Cul5 – Cullin-5, Mus musculus (entries 1 to 177 of 355)

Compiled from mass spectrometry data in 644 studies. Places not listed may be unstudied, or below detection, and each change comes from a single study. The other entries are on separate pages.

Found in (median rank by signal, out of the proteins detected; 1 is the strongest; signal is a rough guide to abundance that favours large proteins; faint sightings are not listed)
- blood myeloid cells [rank 180 of 6000 (1 study)]
- embryo head [rank 380 of 7400 (1 study)]
- cone photoreceptors [rank 150 of 1100 (1 study)]
- cortical astrocytes [rank 360 of 6500 (1 study)]
- spermatocytes [rank 470 of 7000 (1 study)]
- NSC-34 cells [rank 460 of 6300 (1 study)]
- thalamus [rank 560 of 8800 (1 study)]
- lens fiber cells [rank 300 of 2300 (1 study)]
- N9 microglia [rank 520 of 6300 (1 study)]
- diaphragm [rank 570 of 6100 (1 study)]
- ML-1 cells [rank 610 of 7000 (1 study)]
- B16-F10 cells [rank 650 of 7400 (1 study)]
- midbrain [rank 540 of 5100 (1 study)]
- forebrain [rank 680 of 7600 (1 study)]
- muscle [rank 460 of 3500 (3 studies, 410 to 720)]
- rod photoreceptors [rank 260 of 1100 (1 study)]
- B16 cells [rank 610 of 5600 (1 study)]
- quadriceps muscle [rank 450 of 3100 (3 studies, 410 to 1200)]
- rectus femoris muscle [rank 470 of 2700 (1 study)]
- prefrontal cortex [rank 710 of 5600 (4 studies, 400 to 920)]
- lung fibroblasts [rank 840 of 7100 (1 study)]
- muscle-tendon junction [rank 590 of 3400 (1 study)]
- lymph node T cells [rank 850 of 7000 (1 study)]
- round spermatids [rank 810 of 6100 (2 studies, 480 to 1100)]
- J774A.1 cells (Mus musculus with Mycobacterium smegmatis) [rank 220 of 430 (1 study)]
- neural retina [rank 860 of 6200 (2 studies, 500 to 1200)]
- testis [rank 820 of 5500 (8 studies, middle half 730 to 1000)]
- ventral tegmental area [rank 630 of 3200 (1 study)]
- MH22a cells [rank 920 of 6300 (1 study)]
- glomeruli [rank 1200 of 9700 (1 study)]
- cardiomyocytes [rank 770 of 3900 (2 studies, 480 to 1100)]
- small intestine [rank 950 of 6000 (2 studies, 470 to 1400)]
- extensor digitorum longus muscle [rank 730 of 3400 (2 studies, 670 to 800)]
- naive CD4+ T cells [rank 790 of 3800 (3 studies, 520 to 1100)]
- primary neurons [rank 1200 of 9200 (1 study)]
- skeletal muscle [rank 740 of 3300 (15 studies, middle half 660 to 1000)]
- blood basophils [rank 780 of 3700 (1 study)]
- cultured hippocampal neurons [rank 860 of 4400 (1 study)]
- granulosa cells [rank 740 of 3200 (1 study)]
- cortical neurons (Mus musculus with West Nile virus) [rank 910 of 4800 (1 study)]
- podocytes [rank 990 of 5500 (2 studies, 890 to 1100)]
- neocortex [rank 970 of 5100 (1 study)]
- somites [rank 1200 of 7500 (1 study)]
- anterior presomitic mesoderm [rank 1200 of 7500 (1 study)]
- liver sinusoidal endothelial cells [rank 1100 of 6500 (1 study)]
- left atrium [rank 1000 of 5300 (2 studies, 890 to 1200)]
- LM3 cells [rank 1100 of 5800 (1 study)]
- reticulocytes [rank 640 of 2000 (1 study)]
- morula [rank 820 of 3300 (3 studies, 660 to 1200)]
- triceps brachii muscle [rank 640 of 2000 (1 study)]
- fibroblasts [rank 1200 of 6400 (2 studies, 910 to 1400)]
- Th17 cells [rank 1100 of 6000 (1 study)]
- right atrium [rank 1100 of 5500 (2 studies, 980 to 1200)]
- pluripotent stem cells [rank 1200 of 7000 (1 study)]
- posterior presomitic mesoderm [rank 1300 of 7400 (1 study)]
- lens [rank 830 of 3100 (2 studies, 710 to 940)]
- tenocytes [rank 1200 of 6200 (1 study)]
- tendon [rank 920 of 3600 (1 study)]
- blastocyst [rank 1000 of 4300 (4 studies, 390 to 1600)]
- retina [rank 860 of 3100 (15 studies, middle half 360 to 1300)]
- forebrain excitatory neurons [rank 1100 of 4700 (1 study)]
- gastruloids [rank 1100 of 5000 (1 study)]
- activated CD4+ T cells [rank 1100 of 4600 (2 studies, 1000 to 1100)]
- gastrocnemius muscle [rank 830 of 2700 (5 studies, 620 to 1200)]
- Hepa 1-6 cells [rank 1400 of 7800 (1 study)]
- skeletal muscle fibers [rank 690 of 1800 (1 study)]
- activated B cells [rank 1400 of 7800 (2 studies)]
- spleen B cells [rank 1200 of 5900 (2 studies, 1200 to 1300)]
- cortex [rank 1200 of 5400 (2 studies, 1100 to 1300)]
- spermatogonia [rank 1300 of 5900 (2 studies, 1200 to 1400)]
- soleus muscle [rank 1100 of 4500 (6 studies, 660 to 1400)]
- alveolar type 2 cells [rank 1000 of 3700 (1 study)]
- hippocampus [rank 1100 of 4300 (40 studies, middle half 910 to 1400)]
- spinal cord stem cell cultures [rank 1200 of 4900 (1 study)]
- embryonic stem cells [rank 1200 of 5000 (24 studies, middle half 1100 to 1900)]
- striatum [rank 1300 of 5400 (8 studies, middle half 780 to 1800)]
- cortical neurons [rank 1200 of 5200 (8 studies, middle half 1100 to 1700)]
- colon (Mus musculus with Citrobacter rodentium) [rank 1200 of 4700 (1 study)]
- lung tumor [rank 1200 of 5000 (2 studies, 910 to 1600)]
- brain [rank 1200 of 5100 (41 studies, middle half 890 to 1700)]
- colon epithelial cells [rank 1500 of 6800 (3 studies, 980 to 2500)]
- blood progenitor cells [rank 1600 of 8300 (1 study)]
- retinal progenitor cells [rank 1200 of 4700 (1 study)]
- head [rank 1400 of 5800 (1 study)]
- heart left ventricle [rank 1100 of 3500 (4 studies, 790 to 1800)]
- sciatic nerve [rank 1500 of 6700 (4 studies, 1100 to 1700)]
- thoracic aorta [rank 1600 of 7900 (1 study)]
- B cells [rank 1400 of 6000 (3 studies, 830 to 1800)]
- LLC cells [rank 1400 of 5500 (1 study)]
- hippocampal neurons [rank 1600 of 7300 (2 studies, 1400 to 1800)]
- naive CD8+ T cells [rank 1300 of 4700 (2 studies)]
- right ventricle [rank 1300 of 4900 (3 studies, 940 to 1500)]
- cerebral cortex [rank 1300 of 4500 (15 studies, middle half 990 to 1700)]
- 8-cell embryo [rank 1200 of 3900 (2 studies, 980 to 1400)]
- preosteoclasts [rank 1400 of 5600 (1 study)]
- pericytes [rank 1400 of 5000 (1 study)]
- muscle satellite cells [rank 1000 of 2700 (1 study)]
- embryonic cerebral cortex [rank 1600 of 6200 (2 studies, 1400 to 1700)]
- T cells [rank 1600 of 6100 (3 studies, 1500 to 2200)]
- E0771 cells [rank 1500 of 6000 (1 study)]
- left ventricle [rank 1400 of 4800 (5 studies, 1300 to 1700)]
- neuroblastoma tumor [rank 1800 of 8200 (2 studies, 1500 to 2100)]
- mini-oocytes [rank 1600 of 6000 (1 study)]
- muscle stem cells [rank 1500 of 5900 (2 studies, 1400 to 1700)]
- cortical cultures (Mus musculus with Human alphaherpesvirus 1) [rank 1300 of 4100 (1 study)]
- preMegE bone marrow progenitors [rank 1300 of 4200 (1 study)]
- nucleus accumbens [rank 1200 of 3600 (2 studies, 1100 to 1300)]
- cortico-hippocampal neurons [rank 1200 of 3800 (1 study)]
- frontal cortex [rank 1500 of 5400 (2 studies)]
- γδT17 cells [rank 1600 of 6100 (1 study)]
- RAW264.7 cells (Mus musculus with Streptococcus suis) [rank 1100 of 2800 (1 study)]
- kidney glomerulus [rank 1900 of 8800 (1 study)]
- heart [rank 1300 of 4000 (28 studies, middle half 1000 to 1800)]
- pancreatic islets [rank 1600 of 5900 (5 studies, 1500 to 2000)]
- liver endothelial cells [rank 1300 of 4100 (1 study)]
- inhibitory forebrain neurons [rank 1300 of 3800 (1 study)]
- CD4+ T cells [rank 1700 of 6600 (8 studies, middle half 1300 to 2800)]
- visceral adipose tissue [rank 2000 of 8700 (1 study)]
- spleen [rank 1700 of 6600 (11 studies, middle half 1300 to 2300)]
- tibialis anterior muscle [rank 940 of 2000 (3 studies, 810 to 1200)]
- glomerular endothelial cells [rank 1300 of 4000 (1 study)]
- mesangial cells [rank 1300 of 3500 (1 study)]
- preCFU-E bone marrow progenitors [rank 1400 of 4400 (1 study)]
- marginal zone B cells [rank 1500 of 4900 (1 study)]
- splenic marginal zone B cells [rank 1500 of 4900 (1 study)]
- corpus callosum [rank 1500 of 5100 (2 studies, 1200 to 1900)]
- neural progenitor cells [rank 1500 of 4600 (2 studies, 1400 to 1600)]
- subcutaneous adipose tissue [rank 1700 of 6200 (2 studies)]
- monocytic MDSCs [rank 950 of 1900 (1 study)]
- forepaw [rank 1300 of 3500 (1 study)]
- cardiac endothelial cells [rank 1000 of 2100 (1 study)]
- cortical cultures [rank 1400 of 4200 (1 study)]
- lung [rank 1700 of 6000 (16 studies, middle half 1200 to 2200)]
- thymus [rank 2000 of 7800 (3 studies, 1000 to 2800)]
- hypothalamus [rank 1700 of 6200 (6 studies, 820 to 2000)]
- NIH-3T3 cells [rank 1500 of 4900 (5 studies, 1100 to 2100)]
- CD8+ T cells [rank 1800 of 6700 (11 studies, middle half 1500 to 2300)]
- flexor digitorum brevis muscle [rank 920 of 1700 (1 study)]
- activated splenocytes [rank 1600 of 5000 (1 study)]
- J774A.1 cells [rank 1300 of 3200 (2 studies, 290 to 2300)]
- spinal cord neural stem cells [rank 1700 of 5400 (1 study)]
- embryonic fibroblasts [rank 1700 of 5500 (23 studies, middle half 1200 to 2300)]
- peritoneal mast cells [rank 1600 of 4700 (1 study)]
- tail tendon [rank 1100 of 2300 (1 study)]
- bone marrow [rank 2000 of 7600 (2 studies, 1800 to 2300)]
- paw skin [rank 2000 of 6900 (2 studies, 1900 to 2000)]
- gastric epithelial cells [rank 1600 of 4400 (1 study)]
- IMG microglial cells [rank 2100 of 7700 (2 studies, 1500 to 2700)]
- glomerulus [rank 1500 of 4100 (4 studies, 1200 to 2400)]
- hepatocytes [rank 2000 of 6600 (3 studies, 1100 to 3800)]
- microglia [rank 1900 of 6000 (9 studies, middle half 1800 to 2200)]
- dorsal root ganglion [rank 2100 of 7900 (3 studies, 1000 to 2800)]
- olfactory bulb [rank 1500 of 3600 (3 studies, 1200 to 2100)]
- oocytes [rank 1500 of 3700 (3 studies, 290 to 2300)]
- BMA3.1A7 cells [rank 1800 of 5500 (1 study)]
- C2C12 cells [rank 1900 of 6100 (2 studies, 1800 to 2000)]
- lung adenocarcinoma cells [rank 1800 of 5500 (1 study)]
- immortalized macrophages [rank 1700 of 4900 (1 study)]
- Th2 cells [rank 2100 of 7200 (2 studies, 1900 to 2300)]
- spleen T cells [rank 1400 of 3300 (1 study)]
- neural stem cells [rank 1600 of 4000 (3 studies, 1300 to 1900)]
- primary myoblasts [rank 2000 of 6000 (1 study)]
- cortical GFP-negative cells [rank 1600 of 3900 (2 studies, 1300 to 1900)]
- dentate gyrus granule cell layer [rank 1600 of 3700 (1 study)]
- aorta [rank 1700 of 4600 (2 studies, 1100 to 2400)]
- cerebellum [rank 1500 of 3600 (11 studies, middle half 1300 to 1900)]
- RAW264.7 cells [rank 1900 of 5300 (3 studies, 1100 to 2000)]
- gonadal adipose tissue [rank 2100 of 6400 (1 study)]
- ventral mesencephalon [rank 990 of 1500 (1 study)]
- GT1-7 cells [rank 1600 of 3700 (1 study)]
- brainstem [rank 1800 of 5000 (2 studies, 1500 to 2100)]
- bEnd.3 cells [rank 1900 of 5300 (2 studies, 1400 to 2400)]
- adipose tissue [rank 2100 of 6500 (1 study)]
- kidney [rank 2000 of 5700 (19 studies, middle half 1500 to 2300)]
- astrocytes [rank 2200 of 6800 (2 studies, 1600 to 2800)]
- T-cell blasts [rank 1700 of 4100 (1 study)]
- heart infarct border zone [rank 1400 of 2900 (1 study)]